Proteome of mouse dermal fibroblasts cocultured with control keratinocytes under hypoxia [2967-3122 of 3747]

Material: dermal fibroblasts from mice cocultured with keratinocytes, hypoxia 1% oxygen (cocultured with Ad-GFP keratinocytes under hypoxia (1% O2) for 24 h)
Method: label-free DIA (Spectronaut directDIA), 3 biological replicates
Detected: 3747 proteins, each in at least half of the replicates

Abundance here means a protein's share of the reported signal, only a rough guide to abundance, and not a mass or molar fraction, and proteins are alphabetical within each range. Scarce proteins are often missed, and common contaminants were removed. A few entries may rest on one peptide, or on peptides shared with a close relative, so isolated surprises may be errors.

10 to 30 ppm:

| gene name | accession | protein name |
| --- | --- | --- |
| Abcb6 | Q9DC29 | ATP-binding cassette sub-family B member 6 |
| Abitram | Q80ZQ9 | Protein Abitram |
| Ablim1 | Q8K4G5 | Actin-binding LIM protein 1 |
| Abr | Q5SSL4 | Active breakpoint cluster region-related protein |
| Acbd5 | Q5XG73 | Acyl-CoA-binding domain-containing protein 5 |
| Acp6 | Q8BP40 | Lysophosphatidic acid phosphatase type 6 |
| Agpat3 | Q9D517 | 1-acyl-sn-glycerol-3-phosphate acyltransferase gamma |
| Ahsa2 | Q8N9S3 | Activator of 90 kDa heat shock protein ATPase homolog 2 |
| Aldh3a1 | P47739 | Aldehyde dehydrogenase, dimeric NADP-preferring |
| Aldh5a1 | Q8BWF0 | Succinate-semialdehyde dehydrogenase, mitochondrial |
| Anapc2 | Q8BZQ7 | Anaphase-promoting complex subunit 2 |
| Araf/Braf/Raf1 | P04627 | Serine/threonine-protein kinase A-Raf |
| Arih2 | Q9Z1K6 | E3 ubiquitin-protein ligase ARIH2 |
| Atg4b | Q8BGE6 | Cysteine protease ATG4B |
| Aup1 | P70295 | Lipid droplet-regulating VLDL assembly factor AUP1 |
| Baiap2 | Q8BKX1 | BAR/IMD domain-containing adapter protein 2 |
| Baz1b | Q9Z277 | Tyrosine-protein kinase BAZ1B |
| Bcam | Q9R069 | Basal cell adhesion molecule |
| C3 | P01027 | Complement C3 |
| Cc2d1a | Q8K1A6 | Coiled-coil and C2 domain-containing protein 1A |
| Cdc123 | Q8CII2 | Translation initiation factor eIF2 assembly protein |
| Clcc1 | Q99LI2 | Chloride channel CLIC-like protein 1 |
| Clp1 | Q99LI9 | Polyribonucleotide 5'-hydroxyl-kinase Clp1 |
| Cnpy3 | Q9DAU1 | Protein canopy homolog 3 |
| Cog2 | Q921L5 | Conserved oligomeric Golgi complex subunit 2 |
| Commd6 | Q3V4B5 | COMM domain-containing protein 6 |
| Cwc22 | Q8C5N3 | Pre-mRNA-splicing factor CWC22 homolog |
| Cyp4a12a | Q91WL5 | Cytochrome P450 4A12A |
| Dennd4c | A6H8H2 | DENN domain-containing protein 4C |
| Deptor | Q570Y9 | DEP domain-containing mTOR-interacting protein |
| Dlgap4 | B1AZP2 | Disks large-associated protein 4 |
| Dnm1 | P39053 | Dynamin-1 |
| Dst | Q91ZU6 | Dystonin |
| Dynlt3 | P56387 | Dynein light chain Tctex-type 3 |
| Efnb1 | P52795 | Ephrin-B1 |
| Ehbp1l1 | Q99MS7 | EH domain-binding protein 1-like protein 1 |
| Eif2b1 | Q99LC8 | Translation initiation factor eIF2B subunit alpha |
| Elp3 | Q9CZX0 | Elongator complex protein 3 |
| Epn1 | Q80VP1 | Epsin-1 |
| Epn2 | Q8CHU3 | Epsin-2 |
| Etv6 | P97360 | Transcription factor ETV6 |
| Exoc1 | Q8R3S6 | Exocyst complex component 1 |
| Exosc4 | Q921I9 | Exosome complex component RRP41 |
| Far1 | Q922J9 | Fatty acyl-CoA reductase 1 |
| Fbln5 | Q9WVH9 | Fibulin-5 |
| Fgfr1 | P16092 | Fibroblast growth factor receptor 1 |
| Flrt2 | Q8BLU0 | Leucine-rich repeat transmembrane protein FLRT2 |
| Fndc3a | Q8BX90 | Fibronectin type-III domain-containing protein 3A |
| Foxo3 | Q9WVH4 | Forkhead box protein O3 |
| Fto | Q8BGW1 | Alpha-ketoglutarate-dependent dioxygenase FTO |
| Gbp3 | Q61107 | Guanylate-binding protein 3 |
| Git2 | Q9JLQ2 | ARF GTPase-activating protein GIT2 |
| Golga3 | P55937 | Golgin subfamily A member 3 |
| H2ac4/H2ac6/H2ac7/… | C0HKE1 | Histone H2A type 1-B |
| Hagh | Q99KB8 | Hydroxyacylglutathione hydrolase, mitochondrial |
| Herc4 | Q6PAV2 | Probable E3 ubiquitin-protein ligase HERC4 |
| Hspa14 | Q99M31 | Heat shock 70 kDa protein 14 |
| Hspbp1 | Q99P31 | Hsp70-binding protein 1 |
| Igf2r | Q07113 | Cation-independent mannose-6-phosphate receptor |
| Inpp1 | P49442 | Inositol polyphosphate 1-phosphatase |
| Kti12 | Q9D1R2 | Protein KTI12 homolog |
| Lad1 | P57016 | Ladinin-1 |
| Lcp1 | Q61233 | Plastin-2 |
| Leprot | O89013 | Leptin receptor gene-related protein |
| Lyar | Q08288 | Cell growth-regulating nucleolar protein |
| Man2b1 | O09159 | Lysosomal alpha-mannosidase |
| Man2c1 | Q91W89 | Alpha-mannosidase 2C1 |
| Mcm3 | P25206 | DNA replication licensing factor MCM3 |
| Mff | Q6PCP5 | Mitochondrial fission factor |
| Mgat2 | Q921V5 | Alpha-1,6-mannosyl-glycoprotein 2-beta-N-acetylglucosaminyltransferase |
| Mindy3 | Q9CV28 | Ubiquitin carboxyl-terminal hydrolase MINDY-3 |
| Minpp1 | Q9Z2L6 | Multiple inositol polyphosphate phosphatase 1 |
| Mrpl49 | Q9CQ40 | Large ribosomal subunit protein mL49 |
| Mrps18a | Q99N85 | Large ribosomal subunit protein mL66 |
| Mrps23 | Q8VE22 | Small ribosomal subunit protein mS23 |
| Mrps34 | Q9JIK9 | Small ribosomal subunit protein mS34 |
| Myd88 | P22366 | Myeloid differentiation primary response protein MyD88 |
| Myl1 | P05977 | Myosin light chain 1/3, skeletal muscle isoform |
| Myo6 | Q64331 | Unconventional myosin-VI |
| Myo9b | Q9QY06 | Unconventional myosin-IXb |
| Naa30 | Q8CES0 | N-alpha-acetyltransferase 30 |
| Nek9 | Q8K1R7 | Serine/threonine-protein kinase Nek9 |
| Nisch | Q80TM9 | Nischarin |
| Nudcd1 | Q6PIP5 | NudC domain-containing protein 1 |
| Osbpl11 | Q8CI95 | Oxysterol-binding protein-related protein 11 |
| Papola | Q61183 | Poly(A) polymerase alpha |
| Pccb | Q99MN9 | Propionyl-CoA carboxylase beta chain, mitochondrial |
| Pds5a | Q6A026 | Sister chromatid cohesion protein PDS5 homolog A |
| Pea15 | Q62048 | Astrocytic phosphoprotein PEA-15 |
| Peak1 | Q69Z38 | Inactive tyrosine-protein kinase PEAK1 |
| Phax | Q9JJT9 | Phosphorylated adapter RNA export protein |
| Pi4k2a | Q2TBE6 | Phosphatidylinositol 4-kinase type 2-alpha |
| Pi4ka | E9Q3L2 | Phosphatidylinositol 4-kinase alpha |
| Pip4p2 | Q9CZX7 | Type 2 phosphatidylinositol 4,5-bisphosphate 4-phosphatase |
| Plekhf1 | Q3TB82 | Pleckstrin homology domain-containing family F member 1 |
| Pml | Q60953 | Protein PML |
| Pmvk | Q9D1G2 | Phosphomevalonate kinase |
| Polr2e | Q80UW8 | DNA-directed RNA polymerases I, II, and III subunit RPABC1 |
| Polr2g | P62488 | DNA-directed RNA polymerase II subunit RPB7 |
| Ppil2 | Q9D787 | RING-type E3 ubiquitin-protein ligase PPIL2 |
| Ppp1r9b | Q6R891 | Neurabin-2 |
| Ppp4r1 | Q8K2V1 | Serine/threonine-protein phosphatase 4 regulatory subunit 1 |
| Ppp6r1 | Q7TSI3 | Serine/threonine-protein phosphatase 6 regulatory subunit 1 |
| Prkd2 | Q8BZ03 | Serine/threonine-protein kinase D2 |
| Ptgr2 | Q8VDQ1 | Prostaglandin reductase 2 |
| Ptpn9 | O35239 | Tyrosine-protein phosphatase non-receptor type 9 |
| Pxk | Q8BX57 | PX domain-containing protein kinase-like protein |
| Pxn | Q8VI36 | Paxillin |
| Q9CYI0 | Q9CYI0 | Protein Njmu-R1 |
| Rab9a | Q9R0M6 | Ras-related protein Rab-9A |
| Rabgap1 | A2AWA9 | Rab GTPase-activating protein 1 |
| Rbpj | P31266 | Recombining binding protein suppressor of hairless |
| Relch | Q148V7 | RAB11-binding protein RELCH |
| Rnf114 | Q9ET26 | E3 ubiquitin-protein ligase RNF114 |
| Rock1 | P70335 | Rho-associated protein kinase 1 |
| Rrp9 | Q91WM3 | U3 small nucleolar RNA-interacting protein 2 |
| Scfd2 | Q8BTY8 | Sec1 family domain-containing protein 2 |
| Sdc3 | Q64519 | Syndecan-3 |
| Sh3pxd2a | O89032 | SH3 and PX domain-containing protein 2A |
| Sirpa | P97797 | Tyrosine-protein phosphatase non-receptor type substrate 1 |
| Slc44a1 | Q6X893 | Choline transporter-like protein 1 |
| Slc7a6os | Q7TPE5 | Probable RNA polymerase II nuclear localization protein SLC7A6OS |
| Slirp | Q9D8T7 | SRA stem-loop-interacting RNA-binding protein, mitochondrial |
| Snap47 | Q8R570 | Synaptosomal-associated protein 47 |
| Snta1 | Q61234 | Alpha-1-syntrophin |
| Sptlc2 | P97363 | Serine palmitoyltransferase 2 |
| Stk3 | Q9JI10 | Serine/threonine-protein kinase 3 |
| Sumf1 | Q8R0F3 | Formylglycine-generating enzyme |
| Synj2bp | Q9D6K5 | Synaptojanin-2-binding protein |
| Tap2 | P36371 | Antigen peptide transporter 2 |
| Tbc1d1 | Q60949 | TBC1 domain family member 1 |
| Tbc1d9b | Q5SVR0 | TBC1 domain family member 9B |
| Tcf25 | Q8R3L2 | Ribosome quality control complex subunit TCF25 |
| Tfrc | Q62351 | Transferrin receptor protein 1 |
| Thumpd3 | P97770 | tRNA (guanine(6)-N(2))-methyltransferase THUMP3 |
| Tmem160 | Q9D938 | Transmembrane protein 160 |
| Tmem59 | Q9QY73 | Transmembrane protein 59 |
| Tmlhe | Q91ZE0 | Trimethyllysine dioxygenase, mitochondrial |
| Tmsb4x | P20065 | Thymosin beta-4 |
| Toe1 | Q9D2E2 | Target of EGR1 protein 1 |
| Tomm22 | Q9CPQ3 | Mitochondrial import receptor subunit TOM22 homolog |
| Tradd | Q3U0V2 | Tumor necrosis factor receptor type 1-associated DEATH domain protein |
| Trappc12 | Q8K2L8 | Trafficking protein particle complex subunit 12 |
| Trmt1 | Q3TX08 | tRNA (guanine(26)-N(2))-dimethyltransferase |
| Ttc39b | Q8BYY4 | Tetratricopeptide repeat protein 39B |
| Unc5b | Q8K1S3 | Netrin receptor UNC5B |
| Utp14a | Q640M1 | U3 small nucleolar RNA-associated protein 14 homolog A |
| Vac14 | Q80WQ2 | Protein VAC14 homolog |
| Vps13c | Q8BX70 | Intermembrane lipid transfer protein VPS13C |
| Wdr33 | Q8K4P0 | pre-mRNA 3' end processing protein WDR33 |
| Wipi2 | Q80W47 | WD repeat domain phosphoinositide-interacting protein 2 |
| Yme1l1 | O88967 | ATP-dependent zinc metalloprotease YME1L1 |
| Zc3hc1 | Q80YV2 | Zinc finger C3HC-type protein 1 |
| Zfand6 | Q9DCH6 | AN1-type zinc finger protein 6 |
| Znf330 | Q922H9 | Zinc finger protein 330 |
| Znf512 | Q69Z99 | Zinc finger protein 512 |